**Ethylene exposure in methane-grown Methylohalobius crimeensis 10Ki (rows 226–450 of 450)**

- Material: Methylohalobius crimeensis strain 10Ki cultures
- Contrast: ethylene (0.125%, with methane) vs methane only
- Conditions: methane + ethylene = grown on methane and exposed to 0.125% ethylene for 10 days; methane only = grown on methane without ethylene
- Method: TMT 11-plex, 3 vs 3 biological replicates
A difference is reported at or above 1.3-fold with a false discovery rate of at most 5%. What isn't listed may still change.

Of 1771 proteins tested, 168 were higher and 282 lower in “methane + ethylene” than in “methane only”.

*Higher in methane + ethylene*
WP_026596202.1 (PhoH family protein): 1.4-fold, 3/3 agree; WP_022947417.1 (Fe(2+) transporter permease subunit FeoB): 1.4-fold, 3/3 agree; WP_022947900.1 (HDOD domain-containing protein): 1.4-fold, 3/3 agree; WP_022948142.1 (DUF1616 domain-containing protein): 1.4-fold, 3/3 agree; WP_022950160.1 (ATP-grasp domain-containing protein): 1.4-fold, 3/3 agree; WP_022948177.1 (DUF1295 domain-containing protein): 1.4-fold, 3/3 agree; WP_022948846.1 (DUF938 domain-containing protein): 1.4-fold, 3/3 agree; WP_022948696.1 (patatin-like phospholipase family protein): 1.4-fold, 3/3 agree; WP_022950177.1 (AAA family ATPase): 1.4-fold, 3/3 agree; WP_022949141.1 (TonB-dependent receptor): 1.4-fold, 3/3 agree; WP_022949065.1 (alanine transaminase): 1.4-fold, 3/3 agree; WP_022948424.1 (CYTH domain-containing protein): 1.4-fold, 3/3 agree; WP_022947974.1 (TIGR01458 family HAD-type hydrolase): 1.4-fold, 3/3 agree; WP_022947412.1 (mechanosensitive ion channel family protein): 1.4-fold, 3/3 agree.
WP_022949857.1 (hypothetical protein): 1.4-fold, 3/3 agree; WP_022949106.1 (sodium-translocating pyrophosphatase): 1.4-fold, 3/3 agree; WP_022949924.1 (FAD-dependent oxidoreductase): 1.4-fold, 3/3 agree; WP_022949381.1 (AI-2E family transporter): 1.4-fold, 3/3 agree; WP_022948125.1 (ATP-binding protein): 1.4-fold, 3/3 agree; WP_084684887.1 (glycosyltransferase): 1.4-fold, 3/3 agree; WP_022948030.1 (glycolate oxidase subunit): 1.4-fold, 3/3 agree; WP_022947842.1 (sn-glycerol-3-phosphate ABC transporter ATP-binding protein UgpC): 1.4-fold, 3/3 agree; WP_022949350.1 (ABC transporter ATP-binding protein): 1.4-fold, 3/3 agree; WP_022950159.1 (CocE/NonD family hydrolase): 1.4-fold, 3/3 agree; WP_022947962.1 (Re/Si-specific NAD(P)(+) transhydrogenase subunit beta): 1.4-fold, 3/3 agree; WP_022948734.1 (class I SAM-dependent methyltransferase): 1.4-fold, 3/3 agree; WP_022948099.1 (1-(5-phosphoribosyl)-5-[(5-phosphoribosylamino)methylideneamino]imidazole-4-carboxamide isomerase): 1.4-fold, 3/3 agree; WP_026596150.1 (DUF1640 domain-containing protein): 1.3-fold, 3/3 agree.
WP_022950070.1 (PFL family protein): 1.3-fold, 3/3 agree; WP_022948115.1 (membrane-bound lytic murein transglycosylase MltF): 1.3-fold, 3/3 agree; WP_022949354.1 (hypothetical protein): 1.3-fold, 3/3 agree; WP_022948089.1 (methionyl-tRNA formyltransferase): 1.3-fold, 3/3 agree; WP_022949680.1 (amidoligase family protein): 1.3-fold, 3/3 agree; WP_022949020.1 (glutathione synthase): 1.3-fold, 3/3 agree; WP_022949648.1 (cell division protein FtsA): 1.3-fold, 3/3 agree; WP_022949947.1 (transcription-repair coupling factor): 1.3-fold, 3/3 agree; WP_022948942.1 (TIGR01777 family oxidoreductase): 1.3-fold, 3/3 agree; WP_022948259.1 (excinuclease ABC subunit UvrA): 1.3-fold, 3/3 agree; WP_022949444.1 (flagellar basal body L-ring protein FlgH): 1.3-fold, 3/3 agree; WP_022948830.1 (cytochrome d ubiquinol oxidase subunit II): 1.3-fold, 3/3 agree; WP_022949393.1 (FtsX-like permease family protein): 1.3-fold, 3/3 agree; WP_022948933.1 (multidrug efflux RND transporter permease subunit): 1.3-fold, 3/3 agree.
WP_022949072.1 (MBL fold metallo-hydrolase): 1.3-fold, 3/3 agree; WP_022949471.1 (M14 family metallopeptidase): 1.3-fold, 3/3 agree; WP_022949234.1 (dTDP-4-dehydrorhamnose reductase): 1.3-fold, 3/3 agree; WP_084684778.1 (cytochrome D1 domain-containing protein): 1.3-fold, 3/3 agree; WP_022949953.1 (hypothetical protein): 1.3-fold, 3/3 agree; WP_022949070.1 (biofilm regulation protein kinase SiaB): 1.3-fold, 3/3 agree; WP_022948697.1 (thermonuclease family protein): 1.3-fold, 3/3 agree; WP_022947860.1 (serine--tRNA ligase): 1.3-fold, 3/3 agree; WP_022949130.1 (pilus assembly protein PilM): 1.3-fold, 3/3 agree; WP_022947442.1 (head): 1.3-fold, 3/3 agree; WP_022949028.1 (class 1 fructose-bisphosphatase): 1.3-fold, 3/3 agree; WP_026596204.1 (tetratricopeptide repeat protein): 1.3-fold, 3/3 agree; WP_022947485.1 (adenylosuccinate synthase): 1.3-fold, 3/3 agree; WP_022950014.1 (7-cyano-7-deazaguanine synthase QueC): 1.3-fold, 3/3 agree.

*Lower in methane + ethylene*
WP_022947203.1 (DsbC family protein): 1.6-fold, 3/3 agree; WP_022948576.1 (NADH-quinone oxidoreductase subunit B family protein): 1.6-fold, 3/3 agree; WP_022949024.1 (class II fructose-bisphosphate aldolase): 1.6-fold, 3/3 agree; WP_022948575.1 (ATP-binding protein): 1.6-fold, 3/3 agree; WP_022948577.1 (NADH-quinone oxidoreductase subunit C): 1.6-fold, 3/3 agree; WP_051149790.1 (gas vesicle protein): 1.6-fold, 3/3 agree; WP_022948536.1 (6,7-dimethyl-8-ribityllumazine synthase): 1.6-fold, 3/3 agree; WP_022947494.1 (NAD(P)-dependent methylenetetrahydromethanopterin dehydrogenase): 1.6-fold, 3/3 agree; WP_022949658.1 (UDP-N-acetylmuramoyl-L-alanyl-D-glutamate--2,6-diaminopimelate ligase): 1.6-fold, 3/3 agree; WP_022949886.1 (aldo/keto reductase): 1.6-fold, 3/3 agree; WP_040574348.1 (MucB/RseB C-terminal domain-containing protein): 1.6-fold, 3/3 agree; WP_022948241.1 (formylmethanofuran--tetrahydromethanopterin N-formyltransferase): 1.6-fold, 3/3 agree; WP_022947522.1 (methanol/ethanol family PQQ-dependent dehydrogenase): 1.6-fold, 3/3 agree.
WP_022947609.1 (30S ribosomal protein S14): 1.6-fold, 3/3 agree; WP_022947869.1 (flagellar motor switch protein FliN): 1.6-fold, 3/3 agree; WP_022949306.1 (LemA family protein): 1.6-fold, 3/3 agree; WP_022948715.1 (ATP-binding protein): 1.6-fold, 3/3 agree; WP_022947104.1 (NADPH-dependent assimilatory sulfite reductase hemoprotein subunit): 1.6-fold, 3/3 agree; WP_022949233.1 (dTDP-4-dehydrorhamnose 3,5-epimerase): 1.6-fold, 3/3 agree; WP_022947629.1 (elongation factor P): 1.6-fold, 3/3 agree; WP_022949079.1 (TrkA family potassium uptake protein): 1.5-fold, 3/3 agree; WP_022948952.1 (TraR/DksA family transcriptional regulator): 1.5-fold, 3/3 agree; WP_022950200.1 (diaminobutyrate--2-oxoglutarate transaminase): 1.5-fold, 3/3 agree; WP_022947585.1 (transcription termination/antitermination protein NusG): 1.5-fold, 3/3 agree; WP_022947196.1 (translation elongation factor Ts): 1.5-fold, 3/3 agree; WP_022949928.1 (triose-phosphate isomerase): 1.5-fold, 3/3 agree.
WP_022947414.1 (GFA family protein): 1.5-fold, 3/3 agree; WP_022949426.1 (chaperonin): 1.5-fold, 3/3 agree; WP_022948408.1 (Na(+)-translocating NADH-quinone reductase subunit C): 1.5-fold, 3/3 agree; WP_022947238.1 (N-acetylneuraminate synthase family protein): 1.5-fold, 3/3 agree; WP_022948339.1 (inorganic diphosphatase): 1.5-fold, 3/3 agree; WP_022949482.1 (PAS domain-containing sensor histidine kinase): 1.5-fold, 3/3 agree; WP_022947588.1 (50S ribosomal protein L10): 1.5-fold, 3/3 agree; WP_022948257.1 (single-stranded DNA-binding protein): 1.5-fold, 3/3 agree; WP_026596762.1 (hypothetical protein): 1.5-fold, 3/3 agree; WP_022950155.1 (molybdate ABC transporter substrate-binding protein): 1.5-fold, 3/3 agree; WP_022949499.1 (peroxiredoxin): 1.5-fold, 3/3 agree; WP_022949382.1 (DJ-1/PfpI family protein): 1.5-fold, 3/3 agree; WP_026596411.1 (DUF488 family protein): 1.5-fold, 3/3 agree.
WP_026596301.1 (methanol/ethanol family PQQ-dependent dehydrogenase): 1.5-fold, 3/3 agree; WP_022948922.1 (6-carboxytetrahydropterin synthase): 1.5-fold, 3/3 agree; WP_022948318.1 (Grx4 family monothiol glutaredoxin): 1.5-fold, 3/3 agree; WP_022949488.1 (hypothetical protein): 1.5-fold, 3/3 agree; WP_022947022.1 (porphobilinogen synthase): 1.5-fold, 3/3 agree; WP_022950016.1 (tol-pal system protein YbgF): 1.5-fold, 3/3 agree; WP_022949484.1 (CDC48 family AAA ATPase): 1.5-fold, 3/3 agree; WP_022950036.1 (RNA-binding protein): 1.5-fold, 3/3 agree; WP_022948240.1 (formylmethanofuran dehydrogenase subunit A): 1.5-fold, 3/3 agree; WP_022947428.1 (amino acid adenylation domain-containing protein): 1.5-fold, 3/3 agree; WP_022948442.1 (DUF6513 domain-containing protein): 1.5-fold, 3/3 agree; WP_022947618.1 (30S ribosomal protein S11): 1.5-fold, 3/3 agree; WP_022949055.1 (hypothetical protein): 1.5-fold, 3/3 agree.
WP_152486074.1 (16S rRNA (cytosine(1402)-N(4))-methyltransferase RsmH): 1.5-fold, 3/3 agree; WP_022948506.1 (glycosyltransferase family 2 protein): 1.5-fold, 3/3 agree; WP_022948411.1 (NADH:ubiquinone reductase (Na(+)-transporting) subunit F): 1.5-fold, 3/3 agree; WP_022949352.1 (peptidylprolyl isomerase): 1.5-fold, 3/3 agree; WP_026596087.1 (AsmA family protein): 1.5-fold, 3/3 agree; WP_022949167.1 (30S ribosomal protein S9): 1.5-fold, 3/3 agree; WP_022947784.1 (ferritin-like domain-containing protein): 1.5-fold, 3/3 agree; WP_022947316.1 (bacterial ammonia monooxygenase, subunit AmoB): 1.5-fold, 3/3 agree; WP_022948409.1 (NADH:ubiquinone reductase (Na(+)-transporting) subunit D): 1.5-fold, 3/3 agree; WP_022947186.1 (ketol-acid reductoisomerase): 1.5-fold, 3/3 agree; WP_026596361.1 (2,3-bisphosphoglycerate-independent phosphoglycerate mutase): 1.5-fold, 3/3 agree; WP_022947858.1 (30S ribosomal protein S1): 1.4-fold, 3/3 agree; WP_022949829.1 (family 1 encapsulin nanocompartment shell protein): 1.4-fold, 3/3 agree.
WP_022949998.1 (diguanylate cyclase): 1.4-fold, 3/3 agree; WP_022949459.1 (Dabb family protein): 1.4-fold, 3/3 agree; WP_040575085.1 (tryptophan synthase subunit beta): 1.4-fold, 3/3 agree; WP_022949465.1 (5-(carboxyamino)imidazole ribonucleotide mutase): 1.4-fold, 3/3 agree; WP_022947708.1 (hydroxyacylglutathione hydrolase): 1.4-fold, 3/3 agree; WP_022949946.1 (rhodanese-like domain-containing protein): 1.4-fold, 3/3 agree; WP_022948299.1 (3-hydroxyacyl-ACP dehydratase FabZ): 1.4-fold, 3/3 agree; WP_022948384.1 (ribulose-phosphate 3-epimerase): 1.4-fold, 3/3 agree; WP_022950194.1 (nucleotide 5'-monophosphate nucleosidase PpnN): 1.4-fold, 3/3 agree; WP_022948015.1 (leucyl aminopeptidase): 1.4-fold, 3/3 agree; WP_022948478.1 (XrtA/PEP-CTERM system-associated ATPase): 1.4-fold, 3/3 agree; WP_022948077.1 (pitrilysin family protein): 1.4-fold, 3/3 agree; WP_022947603.1 (50S ribosomal protein L16): 1.4-fold, 3/3 agree.
WP_022948886.1 (hypothetical protein): 1.4-fold, 3/3 agree; WP_022949025.1 (class II fructose-bisphosphate aldolase): 1.4-fold, 3/3 agree; WP_022948574.1 (sigma-54 dependent transcriptional regulator): 1.4-fold, 3/3 agree; WP_026596387.1 (sulfur carrier protein ThiS): 1.4-fold, 3/3 agree; WP_051149712.1 (hypothetical protein): 1.4-fold, 3/3 agree; WP_022947959.1 (sulfotransferase domain-containing protein): 1.4-fold, 3/3 agree; WP_022949937.1 (molecular chaperone DnaJ): 1.4-fold, 3/3 agree; WP_022947973.1 (formaldehyde-activating enzyme): 1.4-fold, 3/3 agree; WP_022949652.1 (UDP-N-acetylmuramate--L-alanine ligase): 1.4-fold, 3/3 agree; WP_022948138.1 (quinoprotein dehydrogenase-associated putative ABC transporter substrate-binding protein): 1.4-fold, 3/3 agree; WP_026596355.1 (BON domain-containing protein): 1.4-fold, 3/3 agree; WP_084684825.1 (translation initiation factor IF-3): 1.4-fold, 3/3 agree; WP_026596732.1 (DUF2380 domain-containing protein): 1.4-fold, 3/3 agree.
WP_022948579.1 (formate hydrogenlyase): 1.4-fold, 3/3 agree; WP_022948431.1 (serine protease): 1.4-fold, 3/3 agree; WP_022948422.1 (3'(2'),5'-bisphosphate nucleotidase CysQ): 1.4-fold, 3/3 agree; WP_022947210.1 (hypothetical protein): 1.4-fold, 3/3 agree; WP_022950021.1 (tol-pal system-associated acyl-CoA thioesterase): 1.4-fold, 3/3 agree; WP_022948479.1 (UDP-N-acetylglucosamine 2-epimerase (non-hydrolyzing)): 1.4-fold, 3/3 agree; WP_268741926.1 (ribosome recycling factor): 1.4-fold, 3/3 agree; WP_022948034.1 (Fe(2+) transporter permease subunit FeoB): 1.4-fold, 3/3 agree; WP_022949315.1 (winged helix-turn-helix domain-containing protein): 1.4-fold, 3/3 agree; WP_022947817.1 (efflux transporter outer membrane subunit): 1.4-fold, 3/3 agree; WP_022947566.1 (heme-binding protein): 1.4-fold, 3/3 agree; WP_022949261.1 (2,3,4,5-tetrahydropyridine-2,6-dicarboxylate N-succinyltransferase): 1.4-fold, 3/3 agree; WP_022949224.1 (competence/damage-inducible protein A): 1.4-fold, 3/3 agree.
WP_022950199.1 (ectoine synthase): 1.4-fold, 3/3 agree; WP_022948772.1 (phosphate acyltransferase PlsX): 1.4-fold, 3/3 agree; WP_022949831.1 (hypothetical protein): 1.4-fold, 3/3 agree; WP_022947639.1 (thiol:disulfide interchange protein DsbA/DsbL): 1.4-fold, 3/3 agree; WP_022949500.1 (small metal-binding protein SmbP): 1.4-fold, 3/3 agree; WP_022948621.1 (LPXTG cell wall anchor domain-containing protein): 1.4-fold, 3/3 agree; WP_022949452.1 (class II fumarate hydratase): 1.4-fold, 3/3 agree; WP_022950182.1 (ribose-5-phosphate isomerase RpiA): 1.4-fold, 3/3 agree; WP_152486003.1 (hypothetical protein): 1.4-fold, 3/3 agree; WP_022949045.1 (dihydroxy-acid dehydratase): 1.4-fold, 3/3 agree; WP_022950026.1 (YebC/PmpR family DNA-binding transcriptional regulator): 1.4-fold, 3/3 agree; WP_022948501.1 (glycosyltransferase): 1.4-fold, 3/3 agree; WP_022948555.1 (efflux RND transporter periplasmic adaptor subunit): 1.4-fold, 3/3 agree.
WP_022948023.1 (cupin domain-containing protein): 1.4-fold, 3/3 agree; WP_022947717.1 (ubiquinol-cytochrome c reductase iron-sulfur subunit): 1.4-fold, 3/3 agree; WP_022948221.1 (carbohydrate kinase family protein): 1.4-fold, 3/3 agree; WP_022948809.1 (c-type cytochrome): 1.4-fold, 3/3 agree; WP_022947480.1 (RNA chaperone Hfq): 1.4-fold, 3/3 agree; WP_084684854.1 (DUF937 domain-containing protein): 1.4-fold, 3/3 agree; WP_022947180.1 (translation initiation factor IF-1): 1.4-fold, 3/3 agree; WP_022947612.1 (50S ribosomal protein L18): 1.4-fold, 3/3 agree; WP_022948375.1 (peptidoglycan-binding protein LysM): 1.4-fold, 3/3 agree; WP_235044597.1 (peptide-methionine (R)-S-oxide reductase MsrB): 1.4-fold, 3/3 agree; WP_022949869.1 (Rsd/AlgQ family anti-sigma factor): 1.4-fold, 3/3 agree; WP_022947042.1 (ATP-binding protein): 1.4-fold, 3/3 agree; WP_022949376.1 (ATP-binding protein): 1.4-fold, 3/3 agree.
WP_022948763.1 (DNA polymerase III subunit delta'): 1.3-fold, 3/3 agree; WP_022949077.1 (metallophosphoesterase): 1.3-fold, 3/3 agree; WP_026596702.1 (6-phospho-3-hexuloisomerase): 1.3-fold, 3/3 agree; WP_022949963.1 (YbaK/EbsC family protein): 1.3-fold, 3/3 agree; WP_022949760.1 (hypothetical protein): 1.3-fold, 3/3 agree; WP_022949029.1 (pyruvate kinase): 1.3-fold, 3/3 agree; WP_022948280.1 (S41 family peptidase): 1.3-fold, 3/3 agree; WP_022948362.1 (N-acetylneuraminate synthase family protein): 1.3-fold, 3/3 agree; WP_022948474.1 (XrtA system polysaccharide chain length determinant): 1.3-fold, 3/3 agree; WP_022949408.1 (multiheme c-type cytochrome): 1.3-fold, 3/3 agree; WP_022948485.1 (TIGR04063 family PEP-CTERM/XrtA system glycosyltransferase): 1.3-fold, 3/3 agree; WP_026596492.1 (DUF2202 domain-containing protein): 1.3-fold, 3/3 agree; WP_235044550.1 (DUF1207 domain-containing protein): 1.3-fold, 3/3 agree.
WP_084684938.1 (pitrilysin family protein): 1.3-fold, 3/3 agree; WP_026596498.1 (3-hydroxyacyl-[acyl-carrier-protein] dehydratase FabA): 1.3-fold, 3/3 agree; WP_022948803.1 (MBL fold metallo-hydrolase): 1.3-fold, 3/3 agree; WP_022949834.1 (Uma2 family endonuclease): 1.3-fold, 3/3 agree; WP_022949759.1 (neuraminidase-like domain-containing protein): 1.3-fold, 3/3 agree; WP_022950180.1 (peptidylprolyl isomerase): 1.3-fold, 3/3 agree; WP_022948024.1 (acireductone synthase): 1.3-fold, 3/3 agree; WP_152485995.1 (hypothetical protein): 1.3-fold, 3/3 agree; WP_022949014.1 (dihydroorotase): 1.3-fold, 3/3 agree; WP_026596272.1 (DNA polymerase III subunit gamma/tau): 1.3-fold, 3/3 agree; WP_022947261.1 (tRNA(fMet)-specific endonuclease VapC): 1.3-fold, 3/3 agree; WP_022947427.1 (hypothetical protein): 1.3-fold, 3/3 agree; WP_022947349.1 (toxic anion resistance protein): 1.3-fold, 3/3 agree.
WP_022948242.1 (formylmethanofuran dehydrogenase subunit C): 1.3-fold, 3/3 agree; WP_022947024.1 (oxygen-dependent coproporphyrinogen oxidase): 1.3-fold, 3/3 agree; WP_022950065.1 (AAA family ATPase): 1.3-fold, 3/3 agree; WP_022947558.1 (RNA polymerase sigma factor RpoD): 1.3-fold, 3/3 agree; WP_022948262.1 (YajQ family cyclic di-GMP-binding protein): 1.3-fold, 3/3 agree; WP_022949986.1 (sulfite oxidase): 1.3-fold, 3/3 agree; WP_022948731.1 (pirin family protein): 1.3-fold, 3/3 agree; WP_022948807.1 (cytochrome c oxidase subunit II): 1.3-fold, 3/3 agree; WP_022948633.1 (thioredoxin-disulfide reductase): 1.3-fold, 3/3 agree; WP_022949088.1 (hypothetical protein): 1.3-fold, 3/3 agree; WP_022947720.1 (ATP phosphoribosyltransferase): 1.3-fold, 3/3 agree; WP_026596506.1 (NAD-dependent epimerase/dehydratase family protein): 1.3-fold, 3/3 agree; WP_022947342.1 (peroxiredoxin): 1.3-fold, 3/3 agree.